## Metabolites identified in liver of chow-fed mice gavaged with labeled amino acid–conjugated cholic acids

Mice fed normal chow received an oral gavage of isotopically labeled cholic acid conjugated to leucine, phenylalanine or tyrosine. These are bacterially produced bile acid conjugates that can return to the liver through the enterohepatic circulation. Liver tissue was profiled by untargeted LC-MS/MS, with compounds named by spectral library matching.

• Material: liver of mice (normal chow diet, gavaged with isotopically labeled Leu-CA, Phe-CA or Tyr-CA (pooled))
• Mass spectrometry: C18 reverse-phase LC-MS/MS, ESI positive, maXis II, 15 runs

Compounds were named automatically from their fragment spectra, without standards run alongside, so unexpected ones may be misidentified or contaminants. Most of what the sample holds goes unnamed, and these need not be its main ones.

• Tryptophan: found in 15 of 15 runs
• Tyrosine: found in 15 of 15 runs
• Histidine: found in 13 of 15 runs
• Nicotinamide: found in 12 of 15 runs
• Phenylalanine: found in 7 of 15 runs
• Riboflavin: found in 5 of 15 runs

Tryptophan and tyrosine were matched in every liver sample, histidine in most, and phenylalanine in about half. Two B-vitamin forms, nicotinamide and riboflavin, were also identified, which fits the liver's role in vitamin storage and cofactor metabolism.